# Cbr4 3-oxoacyl-[acyl-carrier-protein] reductase in Mus musculus (entries 1 to 158 of 317)

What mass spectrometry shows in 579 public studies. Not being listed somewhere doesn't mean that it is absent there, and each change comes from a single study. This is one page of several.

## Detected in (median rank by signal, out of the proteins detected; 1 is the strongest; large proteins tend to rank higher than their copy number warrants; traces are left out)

* adipose tissue [#520 of 6500 (1 study)]
* sperm [#450 of 4200 (3 studies, 310 to 720)]
* right ventricle [#510 of 4800 (4 studies, 440 to 1600)]
* brown adipose tissue [#460 of 3800 (12 studies, middle half 360 to 610)]
* left ventricle [#540 of 4700 (6 studies, 410 to 1700)]
* kidney tubules [#700 of 6100 (2 studies, 560 to 830)]
* heart [#560 of 3400 (35 studies, middle half 460 to 740)]
* cardiomyocytes [#400 of 1600 (4 studies, 330 to 630)]
* heart infarct border zone [#560 of 2900 (1 study)]
* left atrium [#800 of 5300 (2 studies, 650 to 940)]
* skeletal muscle fibers [#480 of 1800 (1 study)]
* right atrium [#880 of 5500 (2 studies, 740 to 1000)]
* hepatocytes [#680 of 3300 (5 studies, 350 to 1100)]
* heart left ventricle [#720 of 3200 (6 studies, 360 to 920)]
* gastric epithelial cells [#850 of 4400 (1 study)]
* orthotopic ovarian tumor [#400 of 930 (1 study)]
* splenic red pulp macrophages [#1100 of 6400 (1 study)]
* liver [#920 of 4600 (92 studies, middle half 770 to 1100)]
* kidney [#970 of 4800 (28 studies, middle half 820 to 1300)]
* gastrocnemius muscle [#840 of 3100 (6 studies, 520 to 1200)]
* primary hepatocytes [#1100 of 4900 (2 studies, 730 to 1400)]
* soleus muscle [#990 of 4200 (7 studies, 810 to 1400)]
* gonadal adipose tissue [#1300 of 6400 (1 study)]
* extensor digitorum longus muscle [#950 of 3400 (2 studies, 920 to 970)]
* visceral adipose tissue [#1500 of 8700 (1 study)]
* peritoneal macrophages [#1400 of 6800 (1 study)]
* NSC-34 cells [#1400 of 6300 (1 study)]
* thoracic aorta [#1600 of 7900 (1 study)]
* pancreas [#1500 of 7400 (2 studies, 1400 to 1700)]
* reprogrammed hepatocytes [#1100 of 3800 (1 study)]
* cortical astrocytes [#1600 of 6500 (1 study)]
* cultured microglia [#1600 of 7000 (1 study)]
* intestinal epithelial cells [#1700 of 7300 (1 study)]
* quadriceps muscle [#1100 of 3100 (3 studies, 780 to 1400)]
* midbrain [#1500 of 5100 (1 study)]
* subcutaneous white adipose tissue [#1600 of 6100 (3 studies, 1400 to 1800)]
* Th17 cells [#1600 of 6000 (1 study)]
* skeletal muscle [#1200 of 3300 (15 studies, middle half 890 to 1400)]
* nucleus accumbens [#1600 of 5400 (1 study)]
* muscle [#1300 of 3500 (2 studies, 1100 to 1500)]
* N9 microglia [#1700 of 6300 (1 study)]
* subcutaneous adipose tissue [#1700 of 6200 (2 studies, 1100 to 2300)]
* marginal zone B cells [#1500 of 4900 (1 study)]
* splenic marginal zone B cells [#1500 of 4900 (1 study)]
* brain endothelial cells [#1600 of 4900 (4 studies, 1100 to 1800)]
* stomach [#2000 of 7700 (3 studies, 1800 to 2700)]
* type II pneumocytes [#930 of 1600 (1 study)]
* 3T3-L1 adipocytes [#1100 of 2200 (1 study)]
* submandibular gland [#1400 of 3900 (1 study)]
* EpH4 cells [#990 of 1800 (1 study)]
* BV-2 cells [#2100 of 8100 (1 study)]
* AML12 cells [#1800 of 5800 (2 studies, 1700 to 1900)]
* kidney cortex [#990 of 1700 (2 studies, 940 to 1000)]
* diaphragm [#1900 of 6100 (1 study)]
* small intestine epithelium [#1600 of 4200 (2 studies, 1500 to 1700)]
* pancreatic islets [#1900 of 5900 (5 studies, 1300 to 3400)]
* epididymal white adipose tissue [#1800 of 5500 (4 studies, 1100 to 3000)]
* late 2-cell embryo [#1800 of 5200 (2 studies, 1700 to 1900)]
* MII oocytes [#1800 of 5200 (2 studies)]
* tibialis anterior muscle [#1100 of 2000 (3 studies, 640 to 1400)]
* muscle-tendon junction [#1500 of 3400 (1 study)]
* Purkinje cells [#1300 of 2600 (1 study)]
* large intestine [#2200 of 7300 (1 study)]
* sublingual gland [#1600 of 3900 (1 study)]
* microglia [#1900 of 5600 (10 studies, middle half 1600 to 2300)]
* alveolar type 2 cells [#1600 of 3700 (1 study)]
* kidney (Mus musculus with Mouse kidney parvovirus) [#1200 of 2100 (1 study)]
* prostate [#1500 of 3100 (2 studies, 1400 to 1500)]
* striatum [#2000 of 5700 (5 studies, 1300 to 3500)]
* astrocytes [#2200 of 6800 (2 studies, 1700 to 2700)]
* testis [#2000 of 5500 (8 studies, middle half 1700 to 2300)]
* triceps brachii muscle [#1200 of 2000 (1 study)]
* glomerulus [#1800 of 4200 (5 studies, 1300 to 2500)]
* aorta [#1800 of 4400 (3 studies, 1500 to 2300)]
* MIN6 cells [#2500 of 8300 (1 study)]
* intestinal crypts [#1800 of 4100 (1 study)]
* flexor digitorum brevis muscle [#1100 of 1700 (1 study)]
* B16 cells [#2100 of 5600 (1 study)]
* kidney glomerulus [#2700 of 8800 (1 study)]
* cerebellum [#2100 of 5500 (7 studies, 1400 to 2800)]
* cortical cultures [#1900 of 4200 (1 study)]
* late 1-cell embryo [#2100 of 5200 (2 studies, 1900 to 2300)]
* pancreatic cancer organoids [#2100 of 5100 (1 study)]
* intestinal organoids [#2100 of 5300 (2 studies, 2000 to 2200)]
* brainstem [#2000 of 5000 (2 studies, 1700 to 2300)]
* CD4+ T cells [#2400 of 7100 (7 studies, 1200 to 4300)]
* jejunum [#2400 of 6700 (2 studies, 1700 to 3000)]
* hippocampus [#2000 of 4800 (30 studies, middle half 1800 to 2900)]
* ovary [#2400 of 6900 (2 studies, 2400 to 2500)]
* cultured hippocampal neurons [#2000 of 4400 (1 study)]
* Neuro-2a cells [#2400 of 6900 (3 studies, 2100 to 3100)]
* hippocampal neurons [#2500 of 7300 (2 studies, 1900 to 3200)]
* hematopoietic progenitor cells [#2400 of 6600 (1 study)]
* spinal cord stem cell cultures [#2100 of 4900 (1 study)]
* Paneth cells (Mus musculus with Salmonella enterica) [#2000 of 4600 (1 study)]
* alveolar macrophages [#1900 of 4000 (1 study)]
* Paneth cells [#2000 of 4600 (1 study)]
* blastocyst [#2200 of 5200 (2 studies, 2100 to 2300)]
* Hoxb8-derived macrophages [#2200 of 5100 (2 studies, 1700 to 2800)]
* hepatoma cells [#2900 of 8600 (1 study)]
* lung tumor [#2300 of 5500 (1 study)]
* cortical thymic epithelial cells [#1700 of 2900 (1 study)]
* circle of Willis [#2000 of 4000 (1 study)]
* tendon [#1900 of 3600 (1 study)]
* cancer-associated fibroblasts [#2400 of 5500 (1 study)]
* proximal colon [#2400 of 5900 (1 study)]
* retina [#2200 of 4600 (8 studies, middle half 1900 to 2500)]
* IMG microglial cells [#2800 of 7700 (2 studies, 2700 to 2900)]
* bone marrow-derived macrophages [#2500 of 6200 (7 studies, 1500 to 4100)]
* spinal cord [#1900 of 3400 (4 studies, 1800 to 2000)]
* osteoclasts [#1900 of 3400 (1 study)]
* colon epithelium (Mus musculus with Citrobacter rodentium) [#2600 of 6300 (1 study)]
* lung fibroblasts [#2700 of 7100 (1 study)]
* colon epithelial cells [#2500 of 5800 (4 studies, 1100 to 5200)]
* thymus [#2900 of 7800 (3 studies, 1900 to 3300)]
* cortical cultures (Mus musculus with Human alphaherpesvirus 1) [#2100 of 4100 (1 study)]
* kidney medullary cells [#2100 of 4200 (1 study)]
* bone marrow-derived dendritic cells [#1700 of 2600 (1 study)]
* bone marrow-derived dendritic cells (Mus musculus with Murine coronavirus) [#1700 of 2600 (1 study)]
* gonadal white adipocytes [#2900 of 7600 (1 study)]
* round spermatids [#2600 of 6100 (2 studies, 2400 to 2900)]
* Y1 cells [#2000 of 3400 (1 study)]
* C2C12 myotubes [#2100 of 3800 (3 studies, 990 to 4300)]
* brain [#2600 of 5800 (32 studies, middle half 2000 to 2900)]
* spermatogonia [#2600 of 5900 (2 studies, 1600 to 3700)]
* distal colon [#2600 of 6000 (1 study)]
* C2C12 cells [#2700 of 6100 (2 studies, 2200 to 3100)]
* lineage-negative bone marrow cells [#2200 of 4000 (1 study)]
* immortalized bone marrow-derived macrophages [#2600 of 5700 (2 studies, 2400 to 2800)]
* fibroblasts [#3100 of 7900 (1 study)]
* J774A.1 cells [#2700 of 5900 (1 study)]
* oocytes [#2100 of 3700 (3 studies, 1500 to 2300)]
* naive CD4+ T cells [#2300 of 4500 (1 study)]
* colon [#2400 of 4800 (7 studies, 250 to 4800)]
* macrophages [#2600 of 5500 (2 studies, 2000 to 3200)]
* bone marrow [#3100 of 7600 (2 studies, 2600 to 3600)]
* B cells [#2700 of 6000 (3 studies, 1600 to 5100)]
* mini-oocytes [#2800 of 6000 (1 study)]
* glomeruli [#3500 of 9700 (1 study)]
* pancreatic epithelial cells [#2600 of 5400 (1 study)]
* hypothalamus [#2800 of 6200 (6 studies, 200 to 3100)]
* lung [#2800 of 6300 (15 studies, middle half 2200 to 3100)]
* natural killer cells [#2400 of 4600 (2 studies, 2000 to 2800)]
* corpus callosum [#2600 of 5100 (2 studies, 2500 to 2600)]
* cerebral cortex [#2900 of 6300 (11 studies, middle half 2400 to 3700)]
* spinal cord macrophages [#3300 of 8400 (1 study)]
* mIMCD-3 cells [#2600 of 5100 (2 studies, 2100 to 3100)]
* dorsal root ganglion [#3300 of 7900 (3 studies, 1900 to 3600)]
* RAW264.7 cells [#2600 of 5100 (4 studies, 1500 to 2800)]
* neuroblastoma tumor [#3400 of 8200 (2 studies, 2300 to 4400)]
* MH22a cells [#2900 of 6300 (1 study)]
* forebrain [#3200 of 7600 (1 study)]
* thalamus [#3500 of 8800 (1 study)]
* small cell lung cancer cells [#2800 of 5700 (1 study)]
* frontal cortex [#2500 of 4200 (1 study)]
* sciatic nerve [#3100 of 6700 (4 studies, 2200 to 3700)]
* full-grown oocytes [#2500 of 4200 (1 study)]
* mesangial cells [#2300 of 3500 (1 study)]